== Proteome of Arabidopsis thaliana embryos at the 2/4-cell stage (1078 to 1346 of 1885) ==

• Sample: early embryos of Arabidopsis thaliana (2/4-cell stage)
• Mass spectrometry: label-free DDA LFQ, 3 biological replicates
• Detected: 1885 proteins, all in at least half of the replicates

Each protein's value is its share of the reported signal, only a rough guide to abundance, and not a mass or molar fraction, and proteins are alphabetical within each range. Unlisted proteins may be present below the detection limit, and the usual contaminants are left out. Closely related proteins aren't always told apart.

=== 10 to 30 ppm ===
4-coumarate--CoA ligase-like 2 (4CLL2); Abscisic-aldehyde oxidase (AAO3); AP-1 complex subunit sigma-1 (AAP19-1); ABC transporter G family member 24 (ABCG24); ATP-citrate synthase alpha chain protein 1 (ACLA-1); ATP-citrate synthase beta chain protein 2 (ACLB-2); Glucose-1-phosphate adenylyltransferase large subunit 1, chloroplastic (ADG2); Alanine--glyoxylate aminotransferase 2 homolog 1, mitochondrial (AGT2); Acetolactate synthase small subunit 2, chloroplastic (AHASS2); Peptide chain release factor APG3, chloroplastic (APG3); Aminopeptidase M1 (APM1); Aminopeptidase P1 (APP1); Pumilio homolog 24 (APUM24); AT-rich interactive domain-containing protein 5 (ARID5); AT1G03230.1; TPR3 (At1g04190); Probable 3-beta-hydroxysteroid-Delta(8),Delta(7)-isomerase (At1g20050); AT1G25260.1; Uncharacterized protein At1g25420 (At1g25420).
RNA polymerase II degradation factor-like protein (DUF1296) (At1g29350); GBF-interacting protein 1 N-terminal domain-containing protein (At1g29370); Calcyclin-binding protein (At1g30070); Inner membrane localized protein (At1g42960); Putative DNA-binding protein At1g48610 (At1g48610); tRNA (Met) cytidine acetyltransferase, putative (DUF616) (At1g53040); Uncharacterized protein At1g53645 (At1g53645); AT1G55570.1; At1g65030 (At1g65030); At1g67350 (At1g67350); Probable phosphoribosylformylglycinamidine synthase, chloroplastic/mitochondrial (At1g74260); (thale cress) hypothetical protein (At1g76440); NADH dehydrogenase [ubiquinone] iron-sulfur protein 8-A, mitochondrial (At1g79010); 50S ribosomal protein L27 (At2g16930); Probable N-acetyl-gamma-glutamyl-phosphate reductase, chloroplastic (At2g19940); NADH dehydrogenase [ubiquinone] 1 alpha subcomplex subunit 9, mitochondrial (At2g20360); Translocon-associated protein subunit alpha (At2g21160); Uncharacterized protein At2g30880 (At2g30880); Uncharacterized protein At2g39795, mitochondrial (At2g39795).
CTEXP (At2g40730); Zinc ion binding protein (At2g44580); Alcohol dehydrogenase transcription factor Myb/SANT-like family protein (At2g44730); Histone deacetylase complex subunit SAP18 (At2g45640); Serine aminopeptidase S33 domain-containing protein (At2g47630); Endoribonuclease Dicer homolog 2 (At3g03300); (thale cress) hypothetical protein (At3g07210); Coatomer subunit beta'-3 (At3g15980); Leucine-rich repeat-containing N-terminal plant-type domain-containing protein (At3g20820); AT3g25150/MJL12_9 (At3g25150); Probable proteasome inhibitor (At3g53970); AT3G53990.1; Peptidase A1 domain-containing protein (At3g54400); tRNA (guanosine(18)-2'-O)-methyltransferase TARBP1 (At4g17610); Pentatricopeptide repeat-containing protein At4g21705, mitochondrial (At4g21705); Small ribosomal subunit protein mS47 (At4g31810); AT4G39960.1; Proline-tRNA ligase (DUF1680) (At5g12950); Nascent polypeptide-associated complex subunit alpha-like protein 3 (At5g13850).
U3 small nucleolar RNA-associated protein 18 homolog (At5g14050); Uncharacterized protein At5g15610 (At5g15610); AT5G16280.2; (thale cress) hypothetical protein (At5g27330); Protein STICHEL-like 4 (At5g45720); Probable LRR receptor-like serine/threonine-protein kinase At5g45780 (At5g45780); Uncharacterized protein At5g46230 (At5g46230); AT5G48240.2; AT5G65160.1; Chaperone protein dnaJ 2 (ATJ2); ATP synthase protein MI25 (ATP4); ATP synthase subunit gamma, mitochondrial (ATPC); UDP-D-apiose/UDP-D-xylose synthase 2 (AXS2); Beta-amylase 5 (BAM5); Branched-chain-amino-acid aminotransferase 6 (BCAT6); Ribosome biogenesis protein BOP1 homolog (BOP1); Condensin-1 complex subunit CAP-D2 (CAP-D2); Catalase-1 (CAT1); 110 kDa U5 small nuclear ribonucleoprotein component CLO (CLO).
RNA-binding protein CP29B, chloroplastic (CP29B); Protein CROWDED NUCLEI 2 (CRWN2); Cold shock protein 1 (CSP1); Cold shock domain-containing protein 4 (CSP4); Pre-mRNA-splicing factor ATP-dependent RNA helicase DEAH7 (CUV); Peptidyl-prolyl cis-trans isomerase CYP19-1 (CYP19-1); Cytochrome B5 isoform D (CYTB5-D); Glutathione S-transferase DHAR3, chloroplastic (DHAR3); Developmentally-regulated G-protein 1 (DRG1); Dynamin-2A (DRP2A); ER membrane protein complex subunit 8/9 homolog (EMB2731); Protein ESSENTIAL FOR POTEXVIRUS ACCUMULATION 1 (EXA1); Delta(12)-fatty-acid desaturase (FAD2); Peptidyl-prolyl cis-trans isomerase FKBP16-4, chloroplastic (FKBP16-4); Superoxide dismutase [Fe] 1, chloroplastic (FSD1); Galactokinase (GAL1); Small ribosomal subunit protein mS75 (GCD1); Glycerophosphodiester phosphodiesterase GDPDL5 (GDPDL5); 14-3-3-like protein GF14 omega (GRF2).
Histone acetyltransferase type B catalytic subunit (HAG2); Probable cadmium/zinc-transporting ATPase HMA1, chloroplastic (HMA1); Heat shock factor-binding protein (HSBP); Heat stress transcription factor A-1b (HSFA1B); Protein INVOLVED IN DE NOVO 2 (IDN2); Jacalin-related lectin 23 (JAL23); Very-long-chain 3-oxoacyl-CoA reductase 1 (KCR1); Protein KINESIN LIGHT CHAIN-RELATED 1 (KLCR1); Importin subunit beta-1 (KPNB1); Long chain acyl-CoA synthetase 1 (LACS1); Long chain acyl-CoA synthetase 2 (LACS2); Heterogeneous nuclear ribonucleoprotein Q (LIF2); DNA ligase 1 (LIG1); GTPase LSG1-2 (LSG1-2); Methionine aminopeptidase 1A (MAP1A); Methionine aminopeptidase 2B (MAP2B); DNA replication licensing factor MCM2 (MCM2); DNA replication licensing factor MCM5 (MCM5); Malate dehydrogenase 2, cytoplasmic (MDH2).
Transportin MOS14 (MOS14); Probable steroid-binding protein 3 (MP3); Probable mitochondrial-processing peptidase subunit alpha-2, chloroplastic/mitochondrial (MPPalpha2); DNA mismatch repair protein MSH6 (MSH6); Methylenetetrahydrofolate reductase (NADH) 2 (MTHFR2); DExH-box ATP-dependent RNA helicase DExH9 (MTR4); N-terminal acetyltransferase A complex catalytic subunit NAA10 (NAA10); DNA-directed RNA polymerase II subunit 2 (NRPB2); DNA-directed RNA polymerase V subunit 1 (NRPE1); Nuclear pore complex protein NUP133 (NUP133); Cysteine synthase, mitochondrial (OASC); O-fucosyltransferase 15 (OFUT15); OVARIAN TUMOR DOMAIN-containing deubiquitinating enzyme 5 (OTU5); Pectin acetylesterase 7 (PAE7); Proteasome subunit beta type-2-A (PBD1); Phosphoenolpyruvate carboxykinase (ATP) 1 (PCK1); 6-phosphogluconate dehydrogenase, decarboxylating 1, chloroplastic (PGD1); Prohibitin-1, mitochondrial (PHB1); Pyridoxal kinase (PK).
Probable pectinesterase/pectinesterase inhibitor 6 (PME6); Phosphoserine aminotransferase 1, chloroplastic (PSAT1); Oxygen-evolving enhancer protein 3-1, chloroplastic (PSBQ1); Oxygen-evolving enhancer protein 3-2, chloroplastic (PSBQ2); Phosphatidylinositol 3,4,5-trisphosphate 3-phosphatase and protein-tyrosine-phosphatase PTEN2A (PTEN2A); Protein RAE1 (RAE1); RAN GTPase-activating protein 1 (RANGAP1); Protein RNA-directed DNA methylation 3 (RDM3); Cytoplasmic 60S subunit biogenesis factor REI1 homolog 2 (REIL2); Probable galactinol--sucrose galactosyltransferase 2 (RFS2); LRR receptor-like serine/threonine-protein kinase RGI2 (RGI2); DELLA protein RGL3 (RGL3); DEAD-box ATP-dependent RNA helicase 20 (RH20); DEAD-box ATP-dependent RNA helicase 26 (RH26); DEAD-box ATP-dependent RNA helicase 30 (RH30); DEAD-box ATP-dependent RNA helicase 42 (RH42); DEAD-box ATP-dependent RNA helicase 46 (RH46); Large ribosomal subunit protein uL15c (RPL15); Large ribosomal subunit protein uL18c (RPL18).
Large ribosomal subunit protein bL21m (RPL21M); Large ribosomal subunit protein uL29x (RPL35C); Large ribosomal subunit protein uL29w (RPL35D); Large ribosomal subunit protein uL3m (RPL3B); 26S proteasome non-ATPase regulatory subunit 4 homolog (RPN10); 26S proteasome non-ATPase regulatory subunit 13 homolog B (RPN9B); Large ribosomal subunit protein P1y (RPP1C); Small ribosomal subunit protein uS17y (RPS11B); Small ribosomal subunit protein uS12m (RPS12); Small ribosomal subunit protein uS5c (rps5); Glycine-rich RNA-binding protein RZ1A (RZ1A); Scarecrow-like protein 4 (SCL4); Structural maintenance of chromosomes protein 1 (SMC1); Sorting nexin 1 (SNX1); 3-isopropylmalate dehydratase small subunit 1 (SSU1); Syntaxin-32 (SYP32); Protein trichome birefringence-like 41 (TBL41); Protein THALLO (THAL); Mitochondrial import inner membrane translocase subunit TIM8 (TIM8).
Translocase of chloroplast 34, chloroplastic (TOC34); Mitochondrial import receptor subunit TOM20-2 (TOM20-2); DNA topoisomerase 1 alpha (TOP1A); Ribonuclease TUDOR 1 (TSN1); Ubiquitin-activating enzyme E1 1 (UBA1); Ubiquitin-activating enzyme E1 2 (UBA2); Ubiquitin C-terminal hydrolase 12 (UBP12); Ubiquitin-conjugating enzyme E2 variant 1D (UEV1D); V-type proton ATPase subunit G2 (VHA-G2); Serine/threonine-protein kinase WNK2 (WNK2); Obg-like ATPase 1 (YchF1).

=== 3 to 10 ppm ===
ABC transporter C family member 9 (ABCC9); ABC transporter E family member 2 (ABCE2); Aconitate hydratase 2, mitochondrial (ACO2); Aspartokinase 2, chloroplastic (AK2); Aspartic proteinase A1 (APA1); Aspartate aminotransferase, mitochondrial (ASP1); P-loop containing nucleoside triphosphate hydrolases superfamily protein (At1g06720); Pinin/SDK/MemA protein domain-containing protein (At1g15200); Probable methyltransferase PMT2 (At1g26850); Probable inactive receptor kinase At1g27190 (At1g27190); Ubiquitin system component Cue protein (At1g27750); AT1G29250.1; C-type lectin receptor-like tyrosine-protein kinase At1g52310 (At1g52310); Coatomer subunit beta'-2 (At1g52360); Large ribosomal subunit protein uL22c (At1g52370); AP-1 complex subunit gamma-2 (At1g60070); Probable transcription factor At1g61730 (At1g61730); GMP synthase [glutamine-hydrolyzing] (At1g63660); Pentatricopeptide repeat-containing protein At2g20710, mitochondrial (At2g20710).
Coiled-coil domain-containing protein 86 (At2g31410); Pyruvate kinase (At2g36580); Uncharacterized protein At2g38770 (At2g38770); Histidine--tRNA ligase, cytoplasmic (At3g02760); Probable inactive receptor kinase At3g02880 (At3g02880); Uncharacterized protein At3g13224 (At3g13224); AT3G55200.1; glucan endo-1,3-beta-D-glucosidase (At3g55430); AT3G59820.1; Proline--tRNA ligase, cytoplasmic (At3g62120); Ribosomal protein L25/Gln-tRNA synthetase, anti-codon-binding domain-containing protein (At4g23620); Coatomer subunit gamma (At4g34450); SAP domain-containing protein (At4g39680); Uncharacterized protein At5g11240 (At5g11240); Ribosomal protein L19 family protein (At5g11750); Uncharacterized protein At5g24710 (At5g24710); AT5G42140.1; Ubiquitin-like protein ATG12B (ATG12B); AP2-like ethylene-responsive transcription factor BBM (BBM).
Chalcone synthase (CHS); Calcium-dependent protein kinase 32 (CPK32); Cleavage and polyadenylation specificity factor subunit 3-I (CPSF73-I); COP9 signalosome complex subunit 4 (CSN4); Amine oxidase [copper-containing] zeta, peroxisomal (CuAOzeta); Peptidyl-prolyl cis-trans isomerase CYP37, chloroplastic (CYP37); Cytochrome P450 94C1 (CYP94C1); Glycerol-3-phosphate dehydrogenase [NAD(+)] 1, chloroplastic (DHAPRD); Dynamin-related protein 3A (DRP3A); Vacuolar-processing enzyme delta-isozyme (dVPE); Eukaryotic translation initiation factor 5A-1 (ELF5A-1); Early nodulin-like protein 13 (ENODL13); Expansin-A14 (EXPA14); Signal recognition particle subunit SRP54, chloroplastic (FFC); Protein FLX-like 3 (FLXL3); Alpha-L-fucosidase 1 (FUC1); Pentatricopeptide repeat-containing protein At1g10270 (GRP23); Glutathione synthetase, chloroplastic (GSH2); Glutamyl-tRNA reductase 1, chloroplastic (HEMA1).
Heat shock protein 90-4 (HSP90-4); Protein HASTY 1 (HST1); Histone H3.1 (HTR2); HVA22-like protein i (HVA22I); Kinesin-like protein KIN-12D (KIN12D); Long chain acyl-CoA synthetase 9, chloroplastic (LACS9); Leucoanthocyanidin dioxygenase (LDOX); Dihydrolipoyllysine-residue acetyltransferase component 1 of pyruvate dehydrogenase complex, mitochondrial (LTA3); Elongation factor G-2, mitochondrial (MEFG2); DNA-directed RNA polymerase I subunit 2 (NRPA2); DNA-directed RNA polymerases IV and V subunit 2 (NRPD2); Phenylalanine ammonia-lyase 2 (PAL2); Bifunctional aspartate aminotransferase and glutamate/aspartate-prephenate aminotransferase (PAT); Glucose-6-phosphate isomerase, cytosolic (PGIC); Plastidial pyruvate kinase 1, chloroplastic (PKP1); Protoporphyrinogen oxidase 2, chloroplastic/mitochondrial (PPOX2); Pyrroline-5-carboxylate reductase (PROC1); Polygalacturonase QRT3 (QRT3); Ras-related protein RABA2c (RABA2C).
Small ribosomal subunit protein RACK1y (RACK1B); Glycine-rich RNA-binding protein 3, mitochondrial (RBG3); Polyadenylate-binding protein RBP47B (RBP47B); Protein ROOT HAIR DEFECTIVE 3 (RHD3); Subtilisin-like protease SBT1.8 (SBT1.8); Structural maintenance of chromosomes protein 4 (SMC4); Signal recognition particle subunit SRP54 3 (SRP-54C); Sucrose synthase 1 (SUS1); Protein TOC75-3, chloroplastic (TOC75-3); Tubulin beta-9 chain (TUBB9); V-type proton ATPase subunit E1 (VHA-E1).